# Mus musculus Mrpl41, Large ribosomal subunit protein mL41 [Q9CQN7]

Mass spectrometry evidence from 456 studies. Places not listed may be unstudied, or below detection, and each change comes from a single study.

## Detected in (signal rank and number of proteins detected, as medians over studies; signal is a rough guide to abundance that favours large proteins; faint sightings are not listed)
pancreatic cancer cells  rank 670 of 7100 (1 study)
hepatoma cells  rank 760 of 8600 (1 study)
pancreatic cancer organoids  rank 740 of 5100 (1 study)
KP-1 cells  rank 670 of 3600 (1 study)
heart infarct border zone  rank 610 of 2900 (1 study)
colon epithelium (Mus musculus with Citrobacter rodentium)  rank 900 of 6300 (1 study)
hepatocytes  rank 1000 of 5300 (4 studies, 460 to 3100)
orthotopic ovarian tumor  rank 500 of 930 (1 study)
LLC cells  rank 1300 of 5500 (1 study)
Neuro-2a cells  rank 1200 of 5200 (4 studies, 950 to 1600)
diaphragm  rank 1400 of 6100 (1 study)
left ventricle  rank 1300 of 4900 (4 studies, 1000 to 2000)
hematopoietic progenitor cells  rank 1600 of 6600 (1 study)
spinal cord neural stem cells  rank 1400 of 5400 (1 study)
J774A.1 cells  rank 1500 of 5900 (1 study)
right ventricle  rank 1400 of 4900 (3 studies, 980 to 1900)
skeletal muscle fibers  rank 870 of 1800 (1 study)
cardiac outflow tract  rank 1600 of 6200 (1 study)
primary hepatocytes  rank 1500 of 4900 (2 studies, 800 to 2100)
cardiomyocytes  rank 1600 of 5500 (3 studies, 200 to 1600)
RAW264.7 cells  rank 1500 of 4900 (5 studies, 780 to 2500)
colon epithelial cells  rank 1600 of 5800 (4 studies, 1200 to 2600)
muscle satellite cells  rank 1100 of 2700 (1 study)
splenic red pulp macrophages  rank 1700 of 6400 (1 study)
colon (Mus musculus with Citrobacter rodentium)  rank 1500 of 4700 (1 study)
jejunum  rank 1800 of 6700 (2 studies, 1700 to 2000)
hippocampal neurons  rank 2000 of 8000 (1 study)
heart  rank 1400 of 3800 (30 studies, middle half 1100 to 1700)
BV-2 cells  rank 1900 of 7100 (2 studies)
soleus muscle  rank 1500 of 4500 (6 studies, 850 to 2300)
intestinal epithelial cells  rank 1900 of 7300 (1 study)
intestine  rank 2000 of 7800 (2 studies, 1300 to 2700)
B16 cells  rank 1700 of 5600 (1 study)
renal proximal tubule cells  rank 1000 of 2000 (1 study)
brown adipose tissue  rank 1600 of 5000 (8 studies, middle half 1400 to 2000)
KPK cells  rank 1400 of 3700 (1 study)
neuroblastoma tumor  rank 2100 of 8200 (2 studies, 1900 to 2400)
peritoneal mast cells  rank 1600 of 4700 (1 study)
primary myoblasts  rank 1700 of 5000 (2 studies, 720 to 2700)
activated splenocytes  rank 1700 of 5000 (1 study)
kidney tubules  rank 1900 of 6100 (2 studies, 1800 to 1900)
cultured microglia  rank 2100 of 7000 (1 study)
liver-recruited macrophages  rank 1700 of 4600 (1 study)
intestinal crypts  rank 1600 of 4100 (1 study)
IMG microglial cells  rank 2200 of 7700 (2 studies, 2200 to 2300)
lymph node T cells  rank 2200 of 7000 (1 study)
adipose tissue  rank 2100 of 6500 (1 study)
Paneth cells  rank 1800 of 4600 (1 study)
Paneth cells (Mus musculus with Salmonella enterica)  rank 1800 of 4600 (1 study)
intestinal organoids  rank 1800 of 4600 (3 studies, 380 to 2200)
heart left ventricle  rank 1600 of 3500 (4 studies, 1200 to 3400)
spermatogonia  rank 2000 of 5900 (2 studies, 1400 to 2700)
peritoneal macrophages  rank 2200 of 6800 (1 study)
left atrium  rank 1900 of 5300 (2 studies, 1600 to 2300)
subcutaneous adipose tissue  rank 2600 of 8700 (1 study)
colon  rank 2500 of 8200 (4 studies, 2100 to 3500)
muscle  rank 1600 of 3500 (1 study)
neural stem cells  rank 2200 of 6500 (2 studies, 2200 to 2300)
visceral adipose tissue  rank 2600 of 8700 (1 study)
skeletal muscle  rank 1700 of 3700 (10 studies, middle half 1600 to 1900)
BMA3.1A7 cells  rank 2100 of 5500 (1 study)
glomerulus  rank 2200 of 6200 (4 studies, 1300 to 3000)
mini-oocytes  rank 2200 of 6000 (1 study)
tibialis anterior muscle  rank 1600 of 3000 (1 study)
bone marrow-derived macrophages  rank 2300 of 6200 (7 studies, 1500 to 3700)
CD4+ T cells  rank 2500 of 7100 (7 studies, 2400 to 4600)
fibroblasts  rank 2400 of 6400 (2 studies, 1900 to 2800)
pluripotent stem cells  rank 2500 of 7000 (1 study)
immortalized bone marrow-derived macrophages  rank 1900 of 3900 (4 studies, 1400 to 2500)
macrophages  rank 2200 of 5500 (2 studies, 1600 to 2900)
right atrium  rank 2200 of 5500 (2 studies, 1900 to 2500)
osteoclasts  rank 1800 of 3400 (1 study)
Y1 cells  rank 1800 of 3400 (1 study)
NIH-3T3 cells  rank 2300 of 5700 (5 studies, 1800 to 3800)
activated T cells  rank 1500 of 2300 (1 study)
preCFU-E bone marrow progenitors  rank 2000 of 4400 (1 study)
marginal zone B cells  rank 2200 of 4900 (1 study)
splenic marginal zone B cells  rank 2200 of 4900 (1 study)
CD8+ T cells  rank 2500 of 6700 (11 studies, middle half 1800 to 2900)
mIMCD-3 cells  rank 2200 of 5100 (2 studies, 1900 to 2400)
liver  rank 2200 of 5200 (66 studies, middle half 1800 to 2600)
peritoneal exudate cells  rank 2100 of 4700 (1 study)
kidney  rank 2400 of 5800 (16 studies, middle half 2000 to 3000)
kidney medullary cells  rank 2000 of 4200 (1 study)
small intestine epithelium  rank 2100 of 4200 (2 studies, 1800 to 2400)
brainstem  rank 2300 of 5000 (2 studies, 2100 to 2500)
bone marrow inflammatory monocytes  rank 2700 of 6700 (1 study)
MEF cells  rank 2300 of 5100 (1 study)
blood progenitor cells  rank 3000 of 8300 (1 study)
NSC-34 cells  rank 2600 of 6300 (1 study)
gastric epithelial cells  rank 2200 of 4400 (1 study)
GT1-7 cells  rank 2000 of 3700 (1 study)
alveolar macrophages  rank 2100 of 4000 (1 study)
large intestine  rank 2800 of 7300 (1 study)
thymus  rank 2900 of 7800 (3 studies, 1500 to 3600)
LM3 cells  rank 2500 of 5800 (1 study)
lung adenocarcinoma cells  rank 2500 of 5500 (1 study)
lung fibroblasts  rank 2900 of 7100 (1 study)
cortical neurons  rank 2600 of 6000 (5 studies, 1400 to 4800)
RAW264.7 cells (Mus musculus with Streptococcus suis)  rank 1800 of 2800 (1 study)
Hoxb8-derived macrophages  rank 2400 of 5100 (2 studies, 2100 to 2800)
astrocytes  rank 2800 of 6800 (2 studies, 2200 to 3400)
blastocyst  rank 2300 of 4400 (3 studies, 2100 to 2500)
tenocytes  rank 2700 of 6200 (1 study)
bone marrow-derived dendritic cells  rank 1700 of 2600 (1 study)
Purkinje cells  rank 1800 of 2600 (1 study)
MPC3 cells  rank 1700 of 2500 (1 study)
small intestine  rank 2700 of 6000 (2 studies, 2300 to 3100)
retina  rank 2600 of 5800 (3 studies, 1800 to 3500)
cultured hippocampal neurons  rank 2300 of 4400 (1 study)
preMegE bone marrow progenitors  rank 2300 of 4200 (1 study)
T cells  rank 2900 of 6800 (2 studies, 2600 to 3200)
spleen B cells  rank 2700 of 5900 (2 studies, 2600 to 2800)
embryonic fibroblasts  rank 2900 of 6600 (16 studies, middle half 2600 to 3500)
pancreatic epithelial cells  rank 2600 of 5400 (1 study)
cerebral cortex  rank 3000 of 6700 (6 studies, 1700 to 4100)
gastrocnemius muscle  rank 2200 of 3800 (4 studies, 1800 to 2600)
embryonic stem cells  rank 2600 of 5100 (20 studies, middle half 2100 to 3000)
epididymal white adipose tissue  rank 2500 of 4800 (1 study)
small cell lung cancer cells  rank 2800 of 5700 (1 study)
N9 microglia  rank 2900 of 6300 (1 study)
back skin  rank 2200 of 3600 (1 study)
neocortex  rank 2700 of 5100 (1 study)
embryo  rank 2700 of 5400 (2 studies, 2600 to 2900)
somites  rank 3200 of 7500 (1 study)
spleen  rank 3300 of 7800 (8 studies, middle half 2700 to 3600)
muscle stem cells  rank 2900 of 5900 (2 studies, 2700 to 3000)
pancreatic islets  rank 3200 of 7200 (4 studies, 3100 to 4100)
lung tumor  rank 2600 of 4400 (1 study)
Th2 cells  rank 3300 of 7200 (2 studies, 2800 to 3800)
Hoxb8 progenitor cells  rank 2700 of 4800 (1 study)
gastruloids  rank 2800 of 5000 (1 study)
Th17 cells  rank 2700 of 4600 (2 studies, 1700 to 3600)
quadriceps muscle  rank 2700 of 4700 (2 studies, 2400 to 3000)
dorsal root ganglion  rank 3500 of 7900 (3 studies, 2700 to 3600)
spermatocytes  rank 3300 of 7000 (1 study)
B cells  rank 3100 of 6000 (3 studies, 1600 to 4900)
cortical cultures  rank 2600 of 4200 (1 study)
spinal cord stem cell cultures  rank 2800 of 4900 (1 study)
bEnd.3 cells  rank 2900 of 5300 (2 studies, 2700 to 3200)
activated B cells  rank 3500 of 7800 (2 studies, 3300 to 3800)
posterior presomitic mesoderm  rank 3500 of 7400 (1 study)
Hepa 1-6 cells  rank 3600 of 7800 (1 study)
gonadal adipose tissue  rank 3200 of 6400 (1 study)
stomach  rank 3600 of 7700 (3 studies, 3300 to 4300)
spinal cord macrophages  rank 3700 of 8400 (1 study)
femur  rank 3200 of 6200 (1 study)
thalamus  rank 3900 of 8800 (1 study)
cecum  rank 2700 of 4200 (1 study)
testis  rank 3200 of 6200 (6 studies, 780 to 5700)
anterior presomitic mesoderm  rank 3600 of 7500 (1 study)
microglia  rank 3500 of 7000 (5 studies, 1400 to 4700)
cytotoxic T cells  rank 3400 of 6600 (5 studies, 2500 to 3600)
podocytes  rank 3600 of 7400 (1 study)
MutuDC cells  rank 3400 of 6400 (1 study)
C2C12 cells  rank 3300 of 6100 (2 studies, 2800 to 3800)
Pfa1 cells  rank 2700 of 4100 (1 study)
mast cells  rank 3500 of 6600 (1 study)
late 2-cell embryo  rank 3100 of 5200 (2 studies, 2600 to 3600)
dentate gyrus  rank 2900 of 4700 (1 study)
Ba/F3 cells  rank 3100 of 5300 (2 studies, 3000 to 3200)
full-grown oocytes  rank 2800 of 4200 (1 study)
cerebellum  rank 3600 of 6900 (3 studies, 3500 to 4000)
ML-1 cells  rank 3600 of 7000 (1 study)
pelvis  rank 3400 of 6100 (1 study)
B16-F10 cells  rank 3700 of 7400 (1 study)
immortalized macrophages  rank 3100 of 4900 (1 study)
hypothalamus  rank 3700 of 7100 (3 studies, 2800 to 4900)
forebrain excitatory neurons  rank 3000 of 4700 (1 study)
round spermatids  rank 3700 of 7000 (1 study)
ovary  rank 3700 of 6900 (2 studies, 3500 to 3900)
hippocampus  rank 3400 of 5900 (12 studies, middle half 2800 to 3600)
embryonic cerebral cortex  rank 3500 of 6200 (2 studies)
proximal colon  rank 3400 of 5900 (1 study)
bone marrow pro/pre-B cells  rank 2900 of 4200 (1 study)
brain endothelial cells  rank 3600 of 6400 (2 studies, 3300 to 3900)
pancreas  rank 3900 of 7400 (2 studies, 3800 to 4000)
brain  rank 3600 of 6100 (23 studies, middle half 2600 to 3900)
distal colon  rank 3600 of 6000 (1 study)
spinal cord  rank 3400 of 5300 (2 studies, 2200 to 4600)
skin fibroblasts  rank 3400 of 5400 (1 study)
subcutaneous white adipose tissue  rank 3900 of 7100 (2 studies, 3300 to 4500)
prefrontal cortex  rank 3700 of 6300 (2 studies, 3000 to 4400)
preosteoclasts  rank 3500 of 5600 (1 study)
head  rank 3600 of 5800 (1 study)
gonadal white adipocytes  rank 4200 of 7600 (1 study)
ileum  rank 3800 of 6100 (1 study)
paw skin  rank 4100 of 6900 (2 studies, 3800 to 4400)
striatum  rank 3800 of 6100 (4 studies, 3000 to 4200)
embryo head  rank 4200 of 7400 (1 study)
forearm bone  rank 4000 of 6400 (1 study)
E0771 cells  rank 3900 of 6000 (1 study)
thoracic aorta  rank 4600 of 7900 (1 study)
cortical astrocytes  rank 4200 of 6500 (1 study)
glomeruli  rank 5200 of 9700 (1 study)
MIN6 cells  rank 4800 of 8300 (1 study)
sciatic nerve  rank 4500 of 7100 (2 studies, 4300 to 4600)
kidney glomerulus  rank 5200 of 8800 (1 study)
primary neurons  rank 5400 of 9200 (1 study)
lung  rank 5400 of 8400 (5 studies, 1900 to 6500)

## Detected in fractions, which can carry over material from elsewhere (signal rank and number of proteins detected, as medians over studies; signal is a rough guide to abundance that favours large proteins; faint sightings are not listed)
frontal cortex, synaptosomes  rank 91 of 2800 (1 study)
brown adipocytes, mitochondria  rank 350 of 3200 (1 study)
brown adipose tissue, mitochondria  rank 240 of 960 (3 studies, 170 to 880)
kidney, mitochondria  rank 320 of 1600 (1 study)
heart, mitochondria  rank 320 of 1500 (4 studies, 180 to 500)
liver, mitochondria  rank 360 of 1800 (2 studies, 300 to 410)
skeletal muscle, mitochondria  rank 300 of 1000 (1 study)
iKras PDAC cells, RNA-bound proteins (OOPS interface)  rank 440 of 2200 (1 study)
brain, mitochondria  rank 610 of 3100 (1 study)
stem cells, chromatin  rank 790 of 4300 (1 study)
mesothelial cells, membranes  rank 1000 of 6000 (1 study)
hippocampus, synaptosomes  rank 1200 of 8100 (1 study)
neocortex, 80S ribosomes  rank 640 of 2200 (1 study)
cerebral cortex, synaptosomes  rank 1400 of 8100 (1 study)
small intestinal epithelial cells, membranes  rank 1600 of 6400 (1 study)
embryonic stem cells, nucleus  rank 1800 of 6700 (1 study)
bone marrow, membranes  rank 2100 of 8500 (1 study)
cerebral cortex, synaptoneurosomes  rank 2200 of 8600 (1 study)

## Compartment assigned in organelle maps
mitochondrion  cortical neurons, primary neurons, liver, E14TG2a cells

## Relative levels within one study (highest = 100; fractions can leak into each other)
left ventricle 100, right ventricle 70, left atrium 54, right atrium 40
blastocyst 100, morula 52, 4-cell embryo 45, late 2-cell embryo 44, down to MII oocytes 33
BV-2 cells 100, cultured microglia 86, microglia 30
kidney 100, liver 92, brain 50
liver 100, heart 94, kidney 84, small intestine 55, down to lung 13
fractions of 4T1 cells: motile vesicles 100, blebbisomes 60, 2800 g pellet 19, large extracellular vesicles 4, down to small extracellular vesicles 1

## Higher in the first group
primary B cells from mouse lymph nodes, activated in culture; LPS + IL-4 stimulation vs naive: 1.7× (n=3)
primary B cells from mouse lymph nodes; activated vs naive: 2.4× (n=3)
B cells purified from lymph nodes of adult C57BL/6 mice; anti-CD40 + IL-4 (40 h) vs naive: 2× (n=3)
B cells purified from lymph nodes of adult C57BL/6 mice; anti-IgM (40 h) vs naive: 1.8× (n=3)
B cells purified from lymph nodes of adult C57BL/6 mice; anti-IgM + anti-CD40 (40 h) vs naive: 2.2× (n=3)
B cells purified from lymph nodes of adult C57BL/6 mice; anti-IgM + anti-CD40 + IL-4 (40 h) vs naive: 2.1× (n=3)
B cells purified from lymph nodes of adult C57BL/6 mice; anti-IgM + IL-4 (40 h) vs naive: 2.1× (n=3)
blastocysts from C57BL/6J female x PWK/PhJ male mice, cultured in vitro from 8-cell embryos vs full-grown oocytes of C57BL/6J female mice; blastocyst vs full-grown oocyte: quantified only in Blastocyst (n=2)
crude mitochondrial fraction from brown adipose tissue of adult mice; cold (6 °C) for 7 days vs thermoneutrality (30 °C): 3.5× (n=3)
decellularized extracellular matrix of colon from mice; DSS colitis day 10 vs healthy: 2.3× (n=5)
mouse embryonic fibroblasts and early iPSC colonies during reprogramming with Yamanaka factors; CYLD-deficient vs wild-type, day 3 of reprogramming: 1.5× (n=3)
mouse embryonic fibroblasts and early iPSC colonies during reprogramming with Yamanaka factors; CYLD-deficient vs wild-type, day 4 of reprogramming: 1.6× (n=3)
immortalized mouse embryonic fibroblasts; Clpp knockout vs control, both with non-targeting siRNA: 1.6× (n=3)
gastrocnemius muscle of adult male mice; COX10 knockout vs wild type: 3.3× (n=3)
mouse embryonic stem cell-derived gastruloids; 120 h vs 0 h: 1.7× (n=3)
mouse embryonic stem cell-derived gastruloids; 48 h vs 0 h: 1.7× (n=3)
Percoll-purified mitochondria from hearts of mice; Lrpprc knockout vs control: 2.3× (n=3)
immortalized mouse macrophages (wild type); LPS (24 h) vs untreated: 2.1× (n=3)
intestinal epithelial cells isolated from the colon of mice; wild-type Citrobacter rodentium infection vs uninfected: 1.3× (n=2)
kidney of C57BL/6J mice; 4 weeks vs 1 week of age: 1.6× (n=10)
liver of male C57BL/6J mice; cold (5 °C) vs thermoneutral (30 °C), 3 weeks: 1.6× (n=8)
cultured primary mouse mast cells; IgE and IL-4 vs untreated: 1.7× (n=4)
cultured primary mouse mast cells; IgE and IL-33 vs untreated: 1.5× (n=4)
oocyte-like cells (mini-oocytes) induced in culture from mouse embryonic stem cells vs fully grown oocytes collected from ovaries of mice; 4F mini-oocytes (day 21) vs in vivo fully grown oocytes: 2.4× (n=3)
oocyte-like cells (mini-oocytes) induced in culture from mouse embryonic stem cells vs fully grown oocytes collected from ovaries of mice; 8F mini-oocytes (day 21) vs in vivo fully grown oocytes: 2.7× (n=3)
subcutaneous white adipose tissue of male C57BL/6J mice; cold (5 °C) vs thermoneutral (30 °C), 3 weeks: 3.8× (n=5)

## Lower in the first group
primary B cells from mouse lymph nodes; MYCi361 vs untreated, both activated: 1.8× (n=3)
membrane fraction of bone marrow cells from INR leukemic mice cultured ex vivo; methyl beta-cyclodextrin (6 h) vs vehicle: 1.6× (n=3)
crude mitochondrial fraction from brown adipose tissue of adult mice; cold (6 °C) for 24 h vs thermoneutrality (30 °C): 2.8× (n=3)
in vitro activated cytotoxic T lymphocytes from mouse, maintained in IL-2; Usp30 knockout vs wild type, IL-2 maintained: 11× (n=4)
in vitro activated cytotoxic T lymphocytes from mouse, maintained in IL-2; Usp30 knockout vs wild type, both restimulated with anti-CD3 for 4.5 h: 7.4× (n=4)
in vitro activated cytotoxic T lymphocytes from mouse, maintained in IL-2; Usp30 knockout vs wild type, both restimulated with anti-CD3 for 4.5 h plus cycloheximide: 9.5× (n=4)
immortalized mouse embryonic fibroblasts; Lonp1 siRNA knockdown vs non-targeting siRNA, both in Clpp knockout cells: 1.9× (n=3)
mouse embryonic fibroblasts; 1.5 mM IMT (48 h) vs untreated control: quantified only in control siRNA (n=4)
ultrapure mitochondria isolated from hearts of 17-week-old mice; Ssbp1 knockout vs control: 1.5× (n=5)
Percoll-purified mitochondria from hearts of mice; Polrmt knockout vs control: 3.3× (n=9)
Percoll-purified mitochondria from hearts of mice; Twnk knockout vs control: 2× (n=3)
left ventricular heart tissue of mice with cardiomyocyte-selective Rhot1/2 deletion or controls; cardiomyocyte Rhot1/2 knockout vs control, at 4 weeks of age: 1.4× (n=6)
neutrophils differentiated from mouse Hoxb8 cells for 4 days vs mouse Hoxb8 cell-derived progenitors, before differentiation; day 4 neutrophils vs day 0 progenitors, control cells: 2× (n=3)
immortalized bone-marrow-derived macrophages from mice; Pam3CSK4 (100 ng/mL, 6 h) vs untreated: 3× (n=3)
immortalized bone-marrow-derived macrophages from mice; extracellular Kdo2-lipid A (1 ng/mL, 24 h) vs untreated: 2.8× (n=3)
immortalized bone-marrow-derived macrophages from mice; Pam3CSK4 priming then transfected lipid IVa vs untreated: 4.7× (n=3)
liver tissue of adult male C57BL/6N mice on a chow diet; IMT vs vehicle, both on a chow diet: 6.3× (n=3)
liver tissue of adult male C57BL/6N mice on a high-fat diet; IMT vs vehicle, both on a high-fat diet: 5.7× (n=3)
ultrapure mitochondria isolated from liver of adult male C57BL/6N mice on a chow diet; IMT vs vehicle, both on a chow diet: 5.6× (n=3)
ultrapure mitochondria isolated from liver of adult male C57BL/6N mice on a high-fat diet; IMT vs vehicle, both on a high-fat diet: 6.3× (n=3)
cytoplasmic fraction of livers from 3-month-old C57BL/6 mice; hepatocyte-specific Atg7 knockout vs control: 1.6×
neocortex lysate of CD-1 mice; E15.5 vs E14: 1.9× (n=3)
phagosomes isolated from RAW264.7 mouse macrophages; IFN-γ activation vs resting: quantified only in resting (n=3)
right ventricle of mice; Pkp2 conditional knockout vs control: 1.4× (n=5)
skeletal muscle of C57BL/6N mice; CAG-TFAM overexpression vs control: 3.6× (n=4)

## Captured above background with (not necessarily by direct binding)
RNA-bound peptides from brain cells of 12-week-old wild-type and R6/2 Huntington's disease model mice; UV cross-linked vs non-cross-linked, wild type: quantified only in WT UV (n=5)
RNA-bound peptides from brain cells of 12-week-old wild-type and R6/2 Huntington's disease model mice; UV cross-linked vs non-cross-linked, R6/2 model: 860× (n=5)
anti-FLAG pull-downs from nuclear extracts of mouse E14 embryonic stem cells; Mta3-FLAG pull-down vs untagged control pull-down: 2× (n=3, technical repeats)
anti-FLAG pull-downs from crude mitochondria of heart of 13-week-old mice; Tfam-FLAG vs wild-type anti-FLAG pull-down, high-salt buffer: quantified only in FLAG high salt (n=4)
streptavidin pull-downs of TurboID-biotinylated proteins from mouse N2a neuroblastoma cells stably expressing TurboID, labelled with 50 µM biotin for 30 min; BIN1 isoform 1-TurboID vs cytosolic TurboID proximity labeling: 2.2× (n=3)

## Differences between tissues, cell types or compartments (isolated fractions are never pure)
extracellular vesicles from mouse 4T1 breast cancer cells; MoVes vs small EVs: 110× higher (n=3)
extracellular vesicles from mouse 4T1 breast cancer cells; MoVes vs large EVs: 20× higher (n=3)
Mus musculus brain; MDVs vs parental mitochondria, PINK1 wild-type: 7.1× higher (n=3)
Mus musculus brain; MDVs vs parental mitochondria, PINK1 knockout: 7.9× higher (n=3)
Salmonella-infected cecal mucosa of adult C57BL/6 mice, laser-capture microdissected, day 3 after infection; FnBPA5-positive vs FnBPA5-negative regions: 4.4× lower (n=4)
Mus musculus mitochondria; heart vs skeletal muscle mitochondria, fed: 2.7× lower (n=5)
Mus musculus; kidney vs brain: 1.9× higher (n=2)
Mus musculus nuclear extract; kidney vs liver, ZT7: 2× higher (n=3)
heart tissue of mice; left atrium vs left ventricle: 1.7× lower (n=3)
Mus musculus; liver vs brain: 1.8× higher (n=2)
Mus musculus nuclear extract; lung vs liver, ZT10: 2.9× lower (n=3)
heart tissue of mice; right atrium vs right ventricle: 1.8× lower (n=3)
Mus musculus; thymus vs spleen: 1.6× higher (n=3)